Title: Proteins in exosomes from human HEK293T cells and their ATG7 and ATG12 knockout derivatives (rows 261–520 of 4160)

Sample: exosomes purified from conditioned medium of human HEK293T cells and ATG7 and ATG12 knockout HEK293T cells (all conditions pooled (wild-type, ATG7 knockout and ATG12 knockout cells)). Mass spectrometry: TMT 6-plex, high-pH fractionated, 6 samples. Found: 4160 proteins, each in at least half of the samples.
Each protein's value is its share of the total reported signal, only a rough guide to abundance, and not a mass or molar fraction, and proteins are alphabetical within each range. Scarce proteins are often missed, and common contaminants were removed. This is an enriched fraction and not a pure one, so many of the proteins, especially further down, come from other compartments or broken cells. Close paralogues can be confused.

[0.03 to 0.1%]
ABI1 Abl interactor 1  usual location: cytoplasm and nucleus
ACSL4 Long-chain-fatty-acid--CoA ligase 4  usual location: mitochondrion and peroxisome
ADAM9 Disintegrin and metalloproteinase domain-containing protein 9  usual location: cell membrane and secreted
AHCYL1 S-adenosylhomocysteine hydrolase-like protein 1  usual location: endoplasmic reticulum and cytoplasm
ALCAM CD166 antigen  usual location: cell membrane and cell projection
ANXA4 Annexin A4  usual location: zymogen granule membrane
ANXA7 Annexin A7
AP2A1 AP-2 complex subunit alpha-1  usual location: cell membrane and membrane
AP2B1 AP-2 complex subunit beta  usual location: cell membrane and membrane
ARF1 ADP-ribosylation factor 1  usual location: Golgi and synapse
ATP11C Phospholipid-transporting ATPase IG  usual location: cell membrane and endoplasmic reticulum
ATP1A3 Sodium/potassium-transporting ATPase subunit alpha-3  usual location: cell membrane
ATP1B1 Sodium/potassium-transporting ATPase subunit beta-1  usual location: cell membrane and apical cell membrane
ATP2B4 Plasma membrane calcium-transporting ATPase 4  usual location: cell membrane and cell projection
BAIAP2 BAR/IMD domain-containing adapter protein 2  usual location: cytoplasm and membrane
BANF1 Barrier-to-autointegration factor  usual location: nucleus and chromosome
CAND1 Cullin-associated NEDD8-dissociated protein 1  usual location: cytoplasm and nucleus
CAP1 Adenylyl cyclase-associated protein 1  usual location: cell membrane
CAPN7 Calpain-7  usual location: nucleus
CAPZA1 F-actin-capping protein subunit alpha-1  usual location: cytoplasm and cytoskeleton
CAPZB F-actin-capping protein subunit beta  usual location: cytoplasm and cytoskeleton
CCDC50 Coiled-coil domain-containing protein 50  usual location: cytoplasm
CCT4 T-complex protein 1 subunit delta  usual location: cytoplasm and melanosome
CD55 Complement decay-accelerating factor  usual location: cell membrane and secreted
CD59 CD59 glycoprotein  usual location: cell membrane and secreted
CD9 CD9 antigen  usual location: cell membrane and membrane
CDC37 Hsp90 co-chaperone Cdc37  usual location: cytoplasm
CDC42 Cell division control protein 42 homolog  usual location: cell membrane and cytoplasm
CDC42BPA Serine/threonine-protein kinase MRCK alpha  usual location: cytoplasm and cell projection
CDH2 Cadherin-2  usual location: cell membrane and sarcolemma
CELSR2 Cadherin EGF LAG seven-pass G-type receptor 2  usual location: cell membrane
CHMP1A Charged multivesicular body protein 1a  usual location: cytoplasm and endosome membrane
CHMP1B Charged multivesicular body protein 1b  usual location: cytoplasm and cytosol
CHMP5 Charged multivesicular body protein 5  usual location: cytoplasm and cytosol
CKAP5 Cytoskeleton-associated protein 5  usual location: cytoplasm and cytoskeleton
CLIC1 Chloride intracellular channel protein 1  usual location: nucleus and cytoplasm
CLIC4 Chloride intracellular channel protein 4  usual location: cytoplasm and cytoskeleton
CLTA Clathrin light chain A  usual location: cytoplasmic vesicle membrane and membrane
CLTB Clathrin light chain B  usual location: cytoplasmic vesicle membrane and membrane
CLU Clusterin  usual location: secreted and cytoplasm
CNTN1 Contactin-1  usual location: cell membrane
COL4A2 Collagen alpha-2(IV) chain  usual location: secreted and extracellular space
CPE Carboxypeptidase E  usual location: cytoplasmic vesicle and secretory vesicle
CPNE1 Copine-1  usual location: nucleus and cytoplasm
CSNK1G3 Casein kinase I isoform gamma-3  usual location: cytoplasm
CSPG4 Chondroitin sulfate proteoglycan 4  usual location: cell membrane and apical cell membrane
CTTN Src substrate cortactin  usual location: cytoplasm and cytoskeleton
CXADR Coxsackievirus and adenovirus receptor  usual location: cell membrane and basolateral cell membrane
CYFIP1 Cytoplasmic FMR1-interacting protein 1  usual location: cytoplasm and perinuclear region
DAAM1 Disheveled-associated activator of morphogenesis 1  usual location: cytoplasm and cytoskeleton
DARS1 Aspartate--tRNA ligase, cytoplasmic  usual location: cytoplasm and cytosol
DDX20 Probable ATP-dependent RNA helicase DDX20  usual location: cytoplasm and nucleus
DDX3X/DDX3Y ATP-dependent RNA helicase DDX3X  usual location: cell membrane and nucleus
DHX15 ATP-dependent RNA helicase DHX15  usual location: nucleus and nucleolus
DNM2 Dynamin-2  usual location: cytoplasm and cytoskeleton
EEF1G Elongation factor 1-gamma
EGFR Epidermal growth factor receptor  usual location: cell membrane and endoplasmic reticulum
EIF3D Eukaryotic translation initiation factor 3 subunit D  usual location: cytoplasm
ENAH Protein enabled homolog  usual location: cytoplasm and cytoskeleton
EPB41 Protein 4.1  usual location: cytoplasm and cytoskeleton
EPHA2 Ephrin type-A receptor 2  usual location: cell membrane and cell projection
EPHA7 Ephrin type-A receptor 7  usual location: cell membrane
EPHB4 Ephrin type-B receptor 4  usual location: cell membrane
F11R Junctional adhesion molecule A  usual location: cell junction and tight junction
FARP1 FERM, ARHGEF and pleckstrin domain-containing protein 1  usual location: cell membrane and synapse
FBN2 Fibrillin-2  usual location: secreted and extracellular space
FERMT2 Fermitin family homolog 2  usual location: cytoplasm and cell cortex
FLNB Filamin-B  usual location: cytoplasm and cell cortex
FLOT1 Flotillin-1  usual location: cell membrane and endosome
FLOT2 Flotillin-2  usual location: cell membrane and membrane
FSCN1 Fascin  usual location: cytoplasm and cytosol
FYN Tyrosine-protein kinase Fyn  usual location: cytoplasm and nucleus
GALNT2 Polypeptide N-acetylgalactosaminyltransferase 2  usual location: Golgi and secreted
GANAB Neutral alpha-glucosidase AB  usual location: endoplasmic reticulum and Golgi
GART Trifunctional purine biosynthetic protein adenosine-3
GJA1 Gap junction alpha-1 protein  usual location: cell membrane and cell junction
GLO1 Lactoylglutathione lyase
GNA13 Guanine nucleotide-binding protein subunit alpha-13  usual location: cell membrane and melanosome
GNAI3 Guanine nucleotide-binding protein G(i) subunit alpha-3  usual location: cytoplasm and cell membrane
GNAQ Guanine nucleotide-binding protein G(q) subunit alpha  usual location: cell membrane and Golgi
GNB2 Guanine nucleotide-binding protein G(I)/G(S)/G(T) subunit beta-2  usual location: cytoplasm and perinuclear region
GPC1 Glypican-1  usual location: cell membrane and endosome
GPC6 Glypican-6  usual location: cell membrane and secreted
GPI Glucose-6-phosphate isomerase  usual location: cytoplasm and secreted
GRK6 G protein-coupled receptor kinase 6  usual location: membrane
GSPT1/GSPT2 Eukaryotic peptide chain release factor GTP-binding subunit ERF3A
H2BC11 Histone H2B type 1-J  usual location: nucleus and chromosome
HNRNPC Heterogeneous nuclear ribonucleoprotein C
HNRNPM Heterogeneous nuclear ribonucleoprotein M  usual location: nucleus and nucleolus
HNRNPR Heterogeneous nuclear ribonucleoprotein R  usual location: nucleus and microsome
HRAS GTPase HRas  usual location: cell membrane and Golgi
HSD17B4 Peroxisomal multifunctional enzyme type 2  usual location: peroxisome
HSPA4L Heat shock 70 kDa protein 4L  usual location: cytoplasm and nucleus
HSPD1 60 kDa heat shock protein, mitochondrial  usual location: mitochondrion
HYOU1 Hypoxia up-regulated protein 1  usual location: endoplasmic reticulum
IARS1 Isoleucine--tRNA ligase, cytoplasmic  usual location: cytoplasm and cytosol
IGF1R Insulin-like growth factor 1 receptor  usual location: cell membrane
ILF3 Interleukin enhancer-binding factor 3  usual location: nucleus and nucleolus
ILK Scaffold protein ILK  usual location: cell junction and focal adhesion
INSR Insulin receptor  usual location: cell membrane and late endosome
ITGA2 Integrin alpha-2  usual location: membrane
ITGA5 Integrin alpha-5  usual location: cell membrane and cell junction
ITGB5 Integrin beta-5  usual location: cell membrane
JAK1 Tyrosine-protein kinase JAK1  usual location: endomembrane system
JUP Junction plakoglobin  usual location: cell junction and adherens junction
KLC1 Kinesin light chain 1  usual location: cell projection and growth cone
LDHA L-lactate dehydrogenase A chain  usual location: cytoplasm
LIG3 DNA ligase 3  usual location: mitochondrion and nucleus
LIN7C Protein lin-7 homolog C  usual location: cell membrane and basolateral cell membrane
LLGL1 Lethal(2) giant larvae protein homolog 1  usual location: early endosome membrane and Golgi
LSR Lipolysis-stimulated lipoprotein receptor  usual location: cell membrane and cell junction
MARCKS Myristoylated alanine-rich C-kinase substrate  usual location: cell membrane and cytoplasm
MARCKSL1 MARCKS-related protein  usual location: cytoplasm and cytoskeleton
MARK2 Serine/threonine-protein kinase MARK2  usual location: cell membrane and cytoplasm
MCAM Cell surface glycoprotein MUC18  usual location: membrane
MDC1 Mediator of DNA damage checkpoint protein 1  usual location: nucleus and chromosome
MDH1 Malate dehydrogenase, cytoplasmic  usual location: cytoplasm and cytosol
MICALL1 MICAL-like protein 1  usual location: recycling endosome membrane and late endosome membrane
MITD1 MIT domain-containing protein 1  usual location: late endosome membrane and midbody
MPP1 55 kDa erythrocyte membrane protein  usual location: cell membrane and cell projection
MPP2 MAGUK p55 subfamily member 2  usual location: cytoplasm and cytoskeleton
MPP7 MAGUK p55 subfamily member 7  usual location: membrane and lateral cell membrane
MVB12B Multivesicular body subunit 12B  usual location: endosome and late endosome membrane
MYO1B Unconventional myosin-Ib
MYO1C Unconventional myosin-Ic  usual location: cytoplasm and nucleus
MYO1D Unconventional myosin-Id  usual location: cytoplasm and perikaryon
NDNF Protein NDNF  usual location: secreted
NF2 Merlin  usual location: cell projection and filopodium membrane
NHERF1 Na(+)/H(+) exchange regulatory cofactor NHE-RF1  usual location: cytoplasm and apical cell membrane
NHERF2 Na(+)/H(+) exchange regulatory cofactor NHE-RF2  usual location: endomembrane system and nucleus
NPEPPS Puromycin-sensitive aminopeptidase  usual location: cytoplasm and cytosol
NPM1 Nucleophosmin  usual location: nucleus and nucleolus
NPTN Neuroplastin  usual location: cell membrane and postsynaptic density
NSDHL Sterol-4-alpha-carboxylate 3-dehydrogenase, decarboxylating  usual location: endoplasmic reticulum and lipid droplet
NUDC Nuclear migration protein nudC  usual location: cytoplasm and cytoskeleton
OCLN Occludin  usual location: cell membrane and cell junction
OLA1 Obg-like ATPase 1  usual location: cytoplasm and nucleus
PA2G4 Proliferation-associated protein 2G4  usual location: cytoplasm and nucleus
PABPC1 Polyadenylate-binding protein 1  usual location: cytoplasm and stress granule
PACSIN3 Protein kinase C and casein kinase substrate in neurons protein 3  usual location: cytoplasm and cell membrane
PARK7 Parkinson disease protein 7  usual location: cell membrane and cytoplasm
PCBP1 Poly(rC)-binding protein 1  usual location: nucleus and cytoplasm
PCM1 Pericentriolar material 1 protein  usual location: cytoplasm and cytoskeleton
PDCD6 Programmed cell death protein 6  usual location: endoplasmic reticulum and cytoplasmic vesicle
PEBP1 Phosphatidylethanolamine-binding protein 1  usual location: cytoplasm
PGD 6-phosphogluconate dehydrogenase, decarboxylating  usual location: cytoplasm
PI4KA Phosphatidylinositol 4-kinase alpha  usual location: cytoplasm and cell membrane
PIP5K1A Phosphatidylinositol 4-phosphate 5-kinase type-1 alpha  usual location: cell membrane and cytoplasm
PKP2 Plakophilin-2  usual location: nucleus and cell junction
POR NADPH--cytochrome P450 reductase  usual location: endoplasmic reticulum
PPA1 Inorganic pyrophosphatase  usual location: cytoplasm
PPIB Peptidyl-prolyl cis-trans isomerase B  usual location: virion and endoplasmic reticulum
PPP2R1A Serine/threonine-protein phosphatase 2A 65 kDa regulatory subunit A alpha isoform  usual location: cytoplasm and nucleus
PRDX2 Peroxiredoxin-2  usual location: cytoplasm
PRDX6 Peroxiredoxin-6  usual location: cytoplasm and lysosome
PRKCSH Glucosidase 2 subunit beta  usual location: endoplasmic reticulum
PSAT1 Phosphoserine aminotransferase
PSMC1 26S proteasome regulatory subunit 4  usual location: cytoplasm and nucleus
PSMC2 26S proteasome regulatory subunit 7  usual location: cytoplasm
PSMC3 26S proteasome regulatory subunit 6A  usual location: cytoplasm and nucleus
PSMD1 26S proteasome non-ATPase regulatory subunit 1
PYGL Glycogen phosphorylase, liver form  usual location: cytoplasm and cytosol
RAB11B Ras-related protein Rab-11B  usual location: recycling endosome membrane and cytoplasmic vesicle
RAB14 Ras-related protein Rab-14  usual location: recycling endosome and early endosome membrane
RAB1B Ras-related protein Rab-1B  usual location: cytoplasm and membrane
RAB23 Ras-related protein Rab-23  usual location: cell membrane and cytoplasm
RAB35 Ras-related protein Rab-35  usual location: cell membrane and membrane
RAB5C Ras-related protein Rab-5C  usual location: cell membrane and early endosome membrane
RAB6A Ras-related protein Rab-6A  usual location: Golgi and cytoplasmic vesicle
RAB8A Ras-related protein Rab-8A  usual location: cell membrane and Golgi
RAC1 Ras-related C3 botulinum toxin substrate 1  usual location: cell membrane and melanosome
RACK1 Small ribosomal subunit protein RACK1  usual location: cell membrane and cytoplasm
RALA Ras-related protein Ral-A  usual location: cell membrane and cleavage furrow
RAN GTP-binding nuclear protein Ran  usual location: nucleus and cytoplasm
RANBP1 Ran-specific GTPase-activating protein
RAP2C Ras-related protein Rap-2c  usual location: cytoplasm and recycling endosome membrane
RARS1 Arginine--tRNA ligase, cytoplasmic  usual location: cytoplasm and cytosol
RCN1 Reticulocalbin-1  usual location: endoplasmic reticulum
RFC1 Replication factor C subunit 1  usual location: nucleus
RHOC Rho-related GTP-binding protein RhoC  usual location: cell membrane and cleavage furrow
RHOG Rho-related GTP-binding protein RhoG  usual location: cell membrane
ROCK1 Rho-associated protein kinase 1  usual location: cytoplasm and cytoskeleton
RP2 Protein XRP2  usual location: cell membrane and cell projection
RPL10A Large ribosomal subunit protein uL1  usual location: cytoplasm
RPL11 Large ribosomal subunit protein uL5  usual location: nucleus and nucleolus
RPL12 Large ribosomal subunit protein uL11  usual location: cytoplasm
RPL14 Large ribosomal subunit protein eL14  usual location: cytoplasm
RPL15 Large ribosomal subunit protein eL15  usual location: cytoplasm
RPL18 Large ribosomal subunit protein eL18  usual location: cytoplasm and cytosol
RPL18A Large ribosomal subunit protein eL20  usual location: cytoplasm
RPL19 Large ribosomal subunit protein eL19  usual location: cytoplasm
RPL21 Large ribosomal subunit protein eL21  usual location: cytoplasm and cytosol
RPL23 Large ribosomal subunit protein uL14  usual location: cytoplasm
RPL24 Large ribosomal subunit protein eL24  usual location: cytoplasm
RPL26 Large ribosomal subunit protein uL24  usual location: cytoplasm
RPL27 Large ribosomal subunit protein eL27  usual location: cytoplasm and cytosol
RPL27A Large ribosomal subunit protein uL15  usual location: cytoplasm
RPL30 Large ribosomal subunit protein eL30  usual location: cytoplasm
RPL32 Large ribosomal subunit protein eL32  usual location: cytoplasm
RPL34 Large ribosomal subunit protein eL34  usual location: cytoplasm and cytosol
RPL35A Large ribosomal subunit protein eL33  usual location: cytoplasm
RPL36 Large ribosomal subunit protein eL36  usual location: cytoplasm and cytosol
RPL9 Large ribosomal subunit protein uL6  usual location: cytoplasm
RPN1 Dolichyl-diphosphooligosaccharide--protein glycosyltransferase subunit 1  usual location: endoplasmic reticulum and melanosome
RPS10 Small ribosomal subunit protein eS10  usual location: cytoplasm and nucleus
RPS13 Small ribosomal subunit protein uS15  usual location: cytoplasm and nucleus
RPS15 Small ribosomal subunit protein uS19  usual location: cytoplasm
RPS18 Small ribosomal subunit protein uS13  usual location: cytoplasm
RPS19 Small ribosomal subunit protein eS19  usual location: cytoplasm and nucleus
RPS5 Small ribosomal subunit protein uS7  usual location: cytoplasm and nucleus
RPS7 Small ribosomal subunit protein eS7  usual location: cytoplasm and cytoskeleton
RPS9 Small ribosomal subunit protein uS4  usual location: cytoplasm and nucleus
RRAS2 Ras-related protein R-Ras2  usual location: cell membrane and Golgi
RUVBL2 RuvB-like 2  usual location: nucleus and nucleoplasm
SCAMP3 Secretory carrier-associated membrane protein 3  usual location: membrane
SDK2 Protein sidekick-2  usual location: cell membrane and synapse
SEPTIN7 Septin-7  usual location: cytoplasm and chromosome
SERBP1 SERPINE1 mRNA-binding protein 1  usual location: cytoplasm and nucleus
SF3B1 Splicing factor 3B subunit 1  usual location: nucleus
SLITRK5 SLIT and NTRK-like protein 5  usual location: membrane
SMC2 Structural maintenance of chromosomes protein 2  usual location: nucleus and cytoplasm
SMC3 Structural maintenance of chromosomes protein 3  usual location: nucleus and chromosome
SMC4 Structural maintenance of chromosomes protein 4  usual location: nucleus and cytoplasm
SMOC1 SPARC-related modular calcium-binding protein 1  usual location: secreted and extracellular space
SND1 Staphylococcal nuclease domain-containing protein 1  usual location: cytoplasm and nucleus
SNRNP70 U1 small nuclear ribonucleoprotein 70 kDa  usual location: nucleus and nucleoplasm
SNRPD2 Small nuclear ribonucleoprotein Sm D2  usual location: cytoplasm and cytosol
SOD1 Superoxide dismutase [Cu-Zn]  usual location: cytoplasm and nucleus
SPAST Spastin  usual location: membrane and endoplasmic reticulum
SPON1 Spondin-1  usual location: secreted and extracellular space
STAM Signal transducing adapter molecule 1  usual location: cytoplasm and early endosome membrane
STAMBP STAM-binding protein  usual location: nucleus and membrane
STK26 Serine/threonine-protein kinase 26  usual location: cytoplasm and Golgi
STOM Stomatin  usual location: cell membrane and cytoplasm
STRAP Serine-threonine kinase receptor-associated protein  usual location: cytoplasm and nucleus
STUB1 E3 ubiquitin-protein ligase CHIP  usual location: cytoplasm and nucleus
STX4 Syntaxin-4  usual location: cell membrane and cell projection
STXBP1 Syntaxin-binding protein 1  usual location: cytoplasm and cytosol
SULF2 Extracellular sulfatase Sulf-2  usual location: endoplasmic reticulum and Golgi
SYNCRIP Heterogeneous nuclear ribonucleoprotein Q  usual location: cytoplasm and microsome
TARS1 Threonine--tRNA ligase 1, cytoplasmic  usual location: cytoplasm
TBCA Tubulin-specific chaperone A  usual location: cytoplasm and cytoskeleton
TENM3 Teneurin-3  usual location: cell membrane and cell projection
TKT Transketolase
TOP2A DNA topoisomerase 2-alpha  usual location: cytoplasm and nucleus
TPM3 Tropomyosin alpha-3 chain  usual location: cytoplasm and cytoskeleton
TPP2 Tripeptidyl-peptidase 2  usual location: cytoplasm and nucleus
TPT1 Translationally-controlled tumor protein  usual location: cytoplasm
TXN Thioredoxin  usual location: nucleus and cytoplasm
UBE2N/UBE2NL Ubiquitin-conjugating enzyme E2 N  usual location: nucleus and cytoplasm
UCHL1 Ubiquitin carboxyl-terminal hydrolase isozyme L1  usual location: cytoplasm and endoplasmic reticulum
VPS4B Vacuolar protein sorting-associated protein 4B  usual location: late endosome membrane
VTA1 Vacuolar protein sorting-associated protein VTA1 homolog  usual location: cytoplasm and endosome membrane
WDR6 tRNA (34-2'-O)-methyltransferase regulator WDR6  usual location: cytoplasm
YARS1 Tyrosine--tRNA ligase, cytoplasmic  usual location: cytoplasm and nucleus
YWHAB 14-3-3 protein beta/alpha  usual location: cytoplasm and melanosome
YWHAG 14-3-3 protein gamma  usual location: cytoplasm and cytosol
YWHAH 14-3-3 protein eta
ZC3HAV1 Zinc finger CCCH-type antiviral protein 1  usual location: cytoplasm and nucleus
ZDHHC5 Palmitoyltransferase ZDHHC5  usual location: cell membrane and synapse